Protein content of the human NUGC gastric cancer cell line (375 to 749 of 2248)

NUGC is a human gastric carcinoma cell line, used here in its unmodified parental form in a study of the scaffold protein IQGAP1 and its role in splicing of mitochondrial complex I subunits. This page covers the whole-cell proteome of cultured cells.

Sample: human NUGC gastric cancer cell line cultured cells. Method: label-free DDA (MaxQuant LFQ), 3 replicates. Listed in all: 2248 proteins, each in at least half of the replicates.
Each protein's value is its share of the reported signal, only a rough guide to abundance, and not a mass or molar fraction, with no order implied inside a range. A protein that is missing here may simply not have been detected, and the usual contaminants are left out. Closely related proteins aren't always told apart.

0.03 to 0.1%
Gene,Protein name
ABCE1,ATP-binding cassette sub-family E member 1
ACAA1,"3-ketoacyl-CoA thiolase, peroxisomal"
ACACA,Acetyl-CoA carboxylase 1
ACAT2,"Acetyl-CoA acetyltransferase, cytosolic"
ACO1,Cytoplasmic aconitate hydratase
ACSL3,Fatty acid CoA ligase Acsl3
ACTN1,Alpha-actinin-1
ACTR2,Actin-related protein 2
AHSA1,Activator of 90 kDa heat shock protein ATPase homolog 1
AIFM1,"Apoptosis-inducing factor 1, mitochondrial"
AIMP1,Aminoacyl tRNA synthase complex-interacting multifunctional protein 1
AK1,Adenylate kinase isoenzyme 1
AK2,"Adenylate kinase 2, mitochondrial"
AKR1A1,Aldo-keto reductase family 1 member A1
ALCAM,CD166 antigen
ALDH3A2,Aldehyde dehydrogenase family 3 member A2
ANP32B,Acidic leucine-rich nuclear phosphoprotein 32 family member B
ANPEP,Aminopeptidase N
ANXA11,Annexin A11
APEX1,DNA repair nuclease/redox regulator APEX1
API5,Apoptosis inhibitor 5
ARCN1,Coatomer subunit delta
ARPC4,Actin-related protein 2/3 complex subunit 4
ATP5MG,"ATP synthase F(0) complex subunit g, mitochondrial"
ATP5PB,"ATP synthase peripheral stalk subunit b, mitochondrial"
CAPZA1,F-actin-capping protein subunit alpha-1
CBX3,Chromobox protein homolog 3
CCAR2,Cell cycle and apoptosis regulator protein 2
CCDC47,PAT complex subunit CCDC47
CDC42,Cell division control protein 42 homolog
CDV3,Protein CDV3 homolog
CNDP2,Cytosolic non-specific dipeptidase
COMT,Catechol O-methyltransferase
COX4I1,"Cytochrome c oxidase subunit 4 isoform 1, mitochondrial"
CRYZ,Quinone oxidoreductase
CTSC,Dipeptidyl peptidase 1
DCXR,L-xylulose reductase
DDB1,DNA damage-binding protein 1
DDX1,ATP-dependent RNA helicase DDX1
DDX17,Probable ATP-dependent RNA helicase DDX17
DDX3X,ATP-dependent RNA helicase DDX3X
DDX6,Probable ATP-dependent RNA helicase DDX6
DECR1,"2,4-dienoyl-CoA reductase [(3E)-enoyl-CoA-producing], mitochondrial"
DHX15,ATP-dependent RNA helicase DHX15
DKC1,H/ACA ribonucleoprotein complex subunit DKC1
DLD,"Dihydrolipoyl dehydrogenase, mitochondrial"
DNM2,Dynamin-2
EFTUD2,116 kDa U5 small nuclear ribonucleoprotein component
EIF1,Eukaryotic translation initiation factor 1
EIF3A,Eukaryotic translation initiation factor 3 subunit A
EIF4A3,Eukaryotic initiation factor 4A-III
ELOB,Elongin-B
EPS8,Epidermal growth factor receptor kinase substrate 8
ERP29,Endoplasmic reticulum resident protein 29
ESYT1,Extended synaptotagmin-1
FAU,Ubiquitin-like FUBI-ribosomal protein eS30 fusion protein
FBL,rRNA 2'-O-methyltransferase fibrillarin
FDPS,Farnesyl pyrophosphate synthase
FLNA,Filamin-A
FSCN1,Fascin
GALE,UDP-glucose 4-epimerase
GLRX3,Glutaredoxin-3
GMPS,GMP synthase [glutamine-hydrolyzing]
GNAI2,Guanine nucleotide-binding protein G(i) subunit alpha-2
GSPT1,Eukaryotic peptide chain release factor GTP-binding subunit ERF3A
HDLBP,Vigilin
HMGB2,High mobility group protein B2
HNRNPUL2,Heterogeneous nuclear ribonucleoprotein U-like protein 2
HSD17B10,3-hydroxyacyl-CoA dehydrogenase type-2
HSD17B2,17-beta-hydroxysteroid dehydrogenase type 2
HTATIP2,Protein HTATIP2
HUWE1,E3 ubiquitin-protein ligase HUWE1
IARS2,"Isoleucine--tRNA ligase, mitochondrial"
IPO7,Importin-7
JPT1,Jupiter microtubule associated homolog 1
KHDRBS1,"KH domain-containing, RNA-binding, signal transduction-associated protein 1"
KYNU,Kynureninase
LASP1,LIM and SH3 domain protein 1
LGALS3BP,Galectin-3-binding protein
LMAN1,Protein ERGIC-53
LYZ,Lysozyme C
MARS1,"Methionine--tRNA ligase, cytoplasmic"
MCM4,DNA replication licensing factor MCM4
MCM7,DNA replication licensing factor MCM7
MT-CO2,Cytochrome c oxidase subunit 2
MUC1,Mucin-1
MYL12A/MYL12B,Myosin regulatory light chain 12A
NAPRT,Nicotinate phosphoribosyltransferase
NASP,Nuclear autoantigenic sperm protein
NOP2,28S rRNA (cytosine(4447)-C(5))-methyltransferase
NOP58,Nucleolar protein 58
NUDC,Nuclear migration protein nudC
OLA1,Obg-like ATPase 1
PCNA,Proliferating cell nuclear antigen
PDXDC1,Pyridoxal-dependent decarboxylase domain-containing protein 1
PFKP,"ATP-dependent 6-phosphofructokinase, platelet type"
PHGDH,D-3-phosphoglycerate dehydrogenase
PITRM1,"Presequence protease, mitochondrial"
PPA2,"Inorganic pyrophosphatase 2, mitochondrial"
PPIF,"Peptidyl-prolyl cis-trans isomerase F, mitochondrial"
PRKCSH,Glucosidase 2 subunit beta
PSAT1,Phosphoserine aminotransferase
PSMA1,Proteasome subunit alpha type-1
PSMA7/PSMA8,Proteasome subunit alpha type-7
PSMB1,Proteasome subunit beta type-1
PSMB4,Proteasome subunit beta type-4
PSMC2,26S proteasome regulatory subunit 7
PSMC3,26S proteasome regulatory subunit 6A
PSMC4,26S proteasome regulatory subunit 6B
PSMD11,26S proteasome non-ATPase regulatory subunit 11
PSMD2,26S proteasome non-ATPase regulatory subunit 2
PSMD3,26S proteasome non-ATPase regulatory subunit 3
PSME2,Proteasome activator complex subunit 2
RAB10,Ras-related protein Rab-10
RAB11B,Ras-related protein Rab-11B
RAB7A,Ras-related protein Rab-7a
RAC1,Ras-related C3 botulinum toxin substrate 1
RANBP1,Ran-specific GTPase-activating protein
RBBP4,Histone-binding protein RBBP4
RBMX/RBMXL1,"RNA-binding motif protein, X chromosome"
RCC1,Regulator of chromosome condensation
RCC2,Protein RCC2
RHOA,Transforming protein RhoA
RPL13,Large ribosomal subunit protein eL13
RPL14,Large ribosomal subunit protein eL14
RPL15,Large ribosomal subunit protein eL15
RPL19,Large ribosomal subunit protein eL19
RPL24,Large ribosomal subunit protein eL24
RPL27A,Large ribosomal subunit protein uL15
RPL36,Large ribosomal subunit protein eL36
RPL6,Large ribosomal subunit protein eL6
RPLP1,Large ribosomal subunit protein P1
RPS10/RPS10P5,Small ribosomal subunit protein eS10
RPS15A,Small ribosomal subunit protein uS8
RPS19,Small ribosomal subunit protein eS19
RPS21,Small ribosomal subunit protein eS21
RPS25,Small ribosomal subunit protein eS25
RPS28,Small ribosomal subunit protein eS28
RSL1D1,Ribosomal L1 domain-containing protein 1
RTCB,RNA-splicing ligase RtcB homolog
RUVBL2,RuvB-like 2
S100P,Protein S100-P
SAFB,Scaffold attachment factor B1
SARS1,"Serine--tRNA ligase, cytoplasmic"
SDHA,"Succinate dehydrogenase [ubiquinone] flavoprotein subunit, mitochondrial"
SF3B3,Splicing factor 3B subunit 3
SFXN1,Sideroflexin-1
SLC25A5,ADP/ATP translocase 2
SNRPD3,Small nuclear ribonucleoprotein Sm D3
SORD,Sorbitol dehydrogenase
SRSF1,Serine/arginine-rich splicing factor 1
SRSF2,Serine/arginine-rich splicing factor 2
SSB,Lupus La protein
SSRP1,FACT complex subunit SSRP1
STRAP,Serine-threonine kinase receptor-associated protein
SUB1,Activated RNA polymerase II transcriptional coactivator p15
SUCLG1,"Succinate--CoA ligase [ADP/GDP-forming] subunit alpha, mitochondrial"
SUPT16H,FACT complex subunit SPT16
TARS1,"Threonine--tRNA ligase 1, cytoplasmic"
TBCA,Tubulin-specific chaperone A
TFRC,Transferrin receptor protein 1
TJP2,Tight junction protein 2
TOMM70,Mitochondrial import receptor subunit TOM70
TOP1,DNA topoisomerase 1
TPD52L2,Tumor protein D54
TPM4,Tropomyosin alpha-4 chain
TPR,Nucleoprotein TPR
U2AF2,Splicing factor U2AF 65 kDa subunit
UGP2,UTP--glucose-1-phosphate uridylyltransferase
USP14,Ubiquitin carboxyl-terminal hydrolase 14
VARS1,Valine--tRNA ligase
VDAC3,Non-selective voltage-gated ion channel VDAC3
VPS35,Vacuolar protein sorting-associated protein 35
WARS1,"Tryptophan--tRNA ligase, cytoplasmic"
YWHAG,14-3-3 protein gamma

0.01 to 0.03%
Gene name,Name
ACAT1,"Acetyl-CoA acetyltransferase, mitochondrial"
ACO2,"Aconitate hydratase, mitochondrial"
ACSL1,Long-chain-fatty-acid--CoA ligase 1
ADSS2,Adenylosuccinate synthetase isozyme 2
AFDN,Afadin
AIMP2,Aminoacyl tRNA synthase complex-interacting multifunctional protein 2
AKR1C2,Aldo-keto reductase family 1 member C2
ALDH9A1,4-trimethylaminobutyraldehyde dehydrogenase
ANP32E,Acidic leucine-rich nuclear phosphoprotein 32 family member E
AP1B1,AP-1 complex subunit beta-1
AP2A2,AP-2 complex subunit alpha-2
ARPC1B,Actin-related protein 2/3 complex subunit 1B
ARPC2,Actin-related protein 2/3 complex subunit 2
ASPH,Aspartyl/asparaginyl beta-hydroxylase
ATP6V1A,V-type proton ATPase catalytic subunit A
BPNT1,"3'(2'),5'-bisphosphate nucleotidase 1"
BSG,Basigin
BZW2,eIF5-mimic protein 1
CAPN1,Calpain-1 catalytic subunit
CAPNS1,Calpain small subunit 1
CAPRIN1,Caprin-1
CDC37,Hsp90 co-chaperone Cdc37
CDC5L,Cell division cycle 5-like protein
CHCHD2/CHCHD2P9,Coiled-coil-helix-coiled-coil-helix domain-containing protein 2
CHD4,Chromodomain-helicase-DNA-binding protein 4
CHORDC1,Cysteine and histidine-rich domain-containing protein 1
COPZ1,Coatomer subunit zeta-1
CORO1B,Coronin-1B
COTL1,Coactosin-like protein
CPT1A,"Carnitine O-palmitoyltransferase 1, liver isoform"
CRABP2,Cellular retinoic acid-binding protein 2
CSNK2A1/CSNK2A3,Casein kinase II subunit alpha
CSRP1,Cysteine and glycine-rich protein 1
CTPS1,CTP synthase 1
CYC1,"Cytochrome c1, heme protein, mitochondrial"
DBNL,Drebrin-like protein
DDOST,Dolichyl-diphosphooligosaccharide--protein glycosyltransferase 48 kDa subunit
DDT/DDTL,D-dopachrome decarboxylase
DNAJA1,DnaJ homolog subfamily A member 1
DPYSL2,Dihydropyrimidinase-related protein 2
ECI1,"Enoyl-CoA delta isomerase 1, mitochondrial"
EHD1,EH domain-containing protein 1
EIF2A,Eukaryotic translation initiation factor 2A
EIF2S1,Eukaryotic translation initiation factor 2 subunit 1
EIF2S2,Eukaryotic translation initiation factor 2 subunit 2
EIF3B,Eukaryotic translation initiation factor 3 subunit B
EIF3C/EIF3CL,Eukaryotic translation initiation factor 3 subunit C
EIF3D,Eukaryotic translation initiation factor 3 subunit D
EIF3E,Eukaryotic translation initiation factor 3 subunit E
EIF3G,Eukaryotic translation initiation factor 3 subunit G
EIF3I,Eukaryotic translation initiation factor 3 subunit I
EIF3J,Eukaryotic translation initiation factor 3 subunit J
EIF3L,Eukaryotic translation initiation factor 3 subunit L
EIF3M,Eukaryotic translation initiation factor 3 subunit M
EIF4B,Eukaryotic translation initiation factor 4B
EIF5B,Eukaryotic translation initiation factor 5B
EMD,Emerin
EPHX1,Epoxide hydrolase 1
ERO1A,ERO1-like protein alpha
ETF1,Eukaryotic peptide chain release factor subunit 1
FARSA,Phenylalanine--tRNA ligase alpha subunit
FARSB,Phenylalanine--tRNA ligase beta subunit
FKBP1A,Peptidyl-prolyl cis-trans isomerase FKBP1A
FKBP3,Peptidyl-prolyl cis-trans isomerase FKBP3
FTSJ3,pre-rRNA 2'-O-ribose RNA methyltransferase FTSJ3
FUBP3,Far upstream element-binding protein 3
GATD3,"Glutamine amidotransferase-like class 1 domain-containing protein 3, mitochondrial"
GCLC,Glutamate--cysteine ligase catalytic subunit
GGCT,Gamma-glutamylcyclotransferase
GLO1,Lactoylglutathione lyase
GNB1,Guanine nucleotide-binding protein G(I)/G(S)/G(T) subunit beta-1
GNB2,Guanine nucleotide-binding protein G(I)/G(S)/G(T) subunit beta-2
GNPNAT1,Glucosamine 6-phosphate N-acetyltransferase
GSTO1,Glutathione S-transferase omega-1
GTF2I,General transcription factor II-I
H2AZ2/H2AZ1,Histone H2A.V
HACD3,Very-long-chain (3R)-3-hydroxyacyl-CoA dehydratase 3
HGD,"Homogentisate 1,2-dioxygenase"
HIBADH,"3-hydroxyisobutyrate dehydrogenase, mitochondrial"
HM13,Signal peptide peptidase
HNRNPA0,Heterogeneous nuclear ribonucleoprotein A0
HNRNPUL1,Heterogeneous nuclear ribonucleoprotein U-like protein 1
HP1BP3,Heterochromatin protein 1-binding protein 3
HPRT1,Hypoxanthine-guanine phosphoribosyltransferase
IDH2,"Isocitrate dehydrogenase [NADP], mitochondrial"
ITGA6,Integrin alpha-6
KARS1,Lysine--tRNA ligase
KHSRP,Far upstream element-binding protein 2
KIF5B,Kinesin-1 heavy chain
LAP3,Cytosol aminopeptidase
LARS1,"Leucine--tRNA ligase, cytoplasmic"
LMNB2,Lamin-B2
LTA4H,Leukotriene A-4 hydrolase
MAT2A,S-adenosylmethionine synthase isoform type-2
MCCC2,"Methylcrotonoyl-CoA carboxylase beta chain, mitochondrial"
MCM2,DNA replication licensing factor MCM2
MCM3,DNA replication licensing factor MCM3
MCM5,DNA replication licensing factor MCM5
MCM6,DNA replication licensing factor MCM6
MRPL12/SLC25A10,Large ribosomal subunit protein bL12m
MTAP,S-methyl-5'-thioadenosine phosphorylase
MTDH,Protein LYRIC
MYBBP1A,Myb-binding protein 1A
MYO1C,Unconventional myosin-Ic
NANS,N-acetylneuraminate-9-phosphate synthase
NAP1L1,Nucleosome assembly protein 1-like 1
NAP1L4,Nucleosome assembly protein 1-like 4
NAT10,RNA cytidine acetyltransferase
NDUFS1,"NADH-ubiquinone oxidoreductase 75 kDa subunit, mitochondrial"
NIT2,Omega-amidase NIT2
NNT,"NAD(P) transhydrogenase, mitochondrial"
NSF,Vesicle-fusing ATPase
NT5C3A,Cytosolic 5'-nucleotidase 3A
NUDT21,Cleavage and polyadenylation specificity factor subunit 5
PAK2,Serine/threonine-protein kinase PAK 2
PCK2,"Phosphoenolpyruvate carboxykinase [GTP], mitochondrial"
PDLIM1,PDZ and LIM domain protein 1
PDLIM5,PDZ and LIM domain protein 5
PFKL,"ATP-dependent 6-phosphofructokinase, liver type"
PNPT1,"Polyribonucleotide nucleotidyltransferase 1, mitochondrial"
PPM1G,Protein phosphatase 1G
PPP1CB,Serine/threonine-protein phosphatase PP1-beta catalytic subunit
PRDX4,Peroxiredoxin-4
PSMA2,Proteasome subunit alpha type-2
PSMA3,Proteasome subunit alpha type-3
PSMA4,Proteasome subunit alpha type-4
PSMB7,Proteasome subunit beta type-7
PSMC5,26S proteasome regulatory subunit 8
PSMC6,26S proteasome regulatory subunit 10B
PSMD12,26S proteasome non-ATPase regulatory subunit 12
PSMD6,26S proteasome non-ATPase regulatory subunit 6
PSME3,Proteasome activator complex subunit 3
PSPH,Phosphoserine phosphatase
PTGES2,Prostaglandin E synthase 2
PTGR1,Prostaglandin reductase 1
PTRH2,"Peptidyl-tRNA hydrolase 2, mitochondrial"
QARS1,Glutamine--tRNA ligase
RAB1B/RAB1C,Ras-related protein Rab-1B
RAB2A,Ras-related protein Rab-2A
RAB5C,Ras-related protein Rab-5C
RAB6A,Ras-related protein Rab-6A
RALY,RNA-binding protein Raly
RBM14,RNA-binding protein 14
RBM39,RNA-binding protein 39
RBM47,RNA-binding protein 47
RCN1,Reticulocalbin-1
RPL18A,Large ribosomal subunit protein eL20
RPS24,Small ribosomal subunit protein eS24
RPS27,Small ribosomal subunit protein eS27
S100A11,Protein S100-A11
SARG,Specifically androgen-regulated gene protein
SCP2,Sterol carrier protein 2
SEC13,Protein SEC13 homolog
SEC22B,Vesicle-trafficking protein SEC22b
SEC31A,Protein transport protein Sec31A
SEPTIN11,Septin-11
SEPTIN2,Septin-2
SEPTIN7,Septin-7
SLC12A2,Solute carrier family 12 member 2
SLC25A13,"Electrogenic aspartate/glutamate antiporter SLC25A13, mitochondrial"
SLC25A22,Mitochondrial glutamate carrier 1
SLIRP,"SRA stem-loop-interacting RNA-binding protein, mitochondrial"
SNRPA1,U2 small nuclear ribonucleoprotein A'
SNRPD2,Small nuclear ribonucleoprotein Sm D2
SNRPF,Small nuclear ribonucleoprotein F
SNU13,NHP2-like protein 1
SPATS2L,SPATS2-like protein
SQOR,"Sulfide:quinone oxidoreductase, mitochondrial"
SRSF3,Serine/arginine-rich splicing factor 3
SSR4,Translocon-associated protein subunit delta
ST13/ST13P5/ST13P4,Hsc70-interacting protein
STARD10,START domain-containing protein 10
STAT3,Signal transducer and activator of transcription 3
SULT1A1,Sulfotransferase 1A1
SURF4,Surfeit locus protein 4
TACO1,Translational activator of cytochrome c oxidase 1
TAF15,TATA-binding protein-associated factor 2N
TBRG4,FAST kinase domain-containing protein 4
TCEA1,Transcription elongation factor A protein 1
TFG,Protein TFG
TKFC,Triokinase/FMN cyclase
TM9SF3,Transmembrane 9 superfamily member 3
TMED10,Transmembrane emp24 domain-containing protein 10
TMED2,Transmembrane emp24 domain-containing protein 2
TMED4,Transmembrane emp24 domain-containing protein 4
TOMM40,Mitochondrial import receptor subunit TOM40 homolog
TPT1,Translationally-controlled tumor protein
TRIM25,E3 ubiquitin/ISG15 ligase TRIM25
TSN,Translin
TWF1,Twinfilin-1
TXNDC5,Thioredoxin domain-containing protein 5
TXNL1,Thioredoxin-like protein 1
UBAP2L,Ubiquitin-associated protein 2-like
UBE2N/UBE2NL,Ubiquitin-conjugating enzyme E2 N
UBR4,E3 ubiquitin-protein ligase UBR4
UGGT1,UDP-glucose:glycoprotein glucosyltransferase 1
UQCRFS1/UQCRFS1P1,"Cytochrome b-c1 complex subunit Rieske, mitochondrial"
USP5,Ubiquitin carboxyl-terminal hydrolase 5
VAPB,Vesicle-associated membrane protein-associated protein B/C
YWHAH,14-3-3 protein eta